# Homo sapiens WNT16, Protein Wnt-16

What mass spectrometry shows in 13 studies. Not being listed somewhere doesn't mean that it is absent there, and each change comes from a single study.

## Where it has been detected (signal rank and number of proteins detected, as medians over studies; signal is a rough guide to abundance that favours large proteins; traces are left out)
intrahepatic cholangiocarcinoma cell lines [rank 1400 of 2700 (1 study)]
skeletal muscle [rank 2900 of 5100 (1 study)]
HCT116 cells [rank 4400 of 8700 (4 studies, 3100 to 6300)]

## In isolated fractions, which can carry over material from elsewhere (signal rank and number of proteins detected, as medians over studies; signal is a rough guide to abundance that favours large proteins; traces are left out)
RS4;11 cells, cell surface [rank 610 of 2600 (1 study)]

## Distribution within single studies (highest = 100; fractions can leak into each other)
RS4;11 cells cell surface 100
697 cells 100, Kasumi-2 cells 69, RCH-ACV cells 64, COG-LL-319h cells 40, down to MHH-CALL-4 cells 6

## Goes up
replicative senescent vs proliferative [NP-40-soluble fraction of human IMR90 lung fibroblasts]: quantified only in Senescent (n=4)
replicative senescent vs proliferative, both ATP-supplemented [NP-40-soluble fraction of human IMR90 lung fibroblasts]: quantified only in Senescent ATP (n=4)
replicative senescent vs proliferative [total lysate of human IMR90 lung fibroblasts]: quantified only in Senescent (n=4)
replicative senescent vs proliferative cells [human IMR90 lung fibroblasts]: quantified only in Senescent (n=4)
replicative senescence vs proliferative [human IMR90 lung fibroblasts]: quantified only in Senescent (n=4)
replicative senescence vs proliferative, both treated with 8 uM Bortezomib for 4 h [human IMR90 lung fibroblasts]: quantified only in Senescent + Bortezomib (n=4)
aging vs control [human WI-38 fibroblast cells]: 6.7-fold

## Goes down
BRG1 knockout after 8 months vs early time point [human HCT116 colorectal cancer cells]: 2.9-fold (n=2)
auxin-induced UPF1 depletion (18 h) vs DMSO [human HCT116 cells with auxin-inducible degron-tagged UPF1]: 1.5-fold (n=5)
auxin-induced UPF1 depletion (24 h) vs DMSO [human HCT116 cells with auxin-inducible degron-tagged UPF1]: 2.5-fold (n=4)
iPSC 201B7 vs parental dermal fibroblasts [human induced pluripotent stem cells 201B7 vs human dermal fibroblasts HDF1388 in culture]: quantified only in Fibroblasts (n=3)
erdafitinib-resistant vs parental [human JMSU1 bladder cancer cells]: quantified only in parental (n=3)

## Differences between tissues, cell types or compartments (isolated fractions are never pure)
RS4;11 B-ALL cells vs EBV B lymphoblastoid cells [Homo sapiens cell surface]: quantified only in RS4;11 (n=3)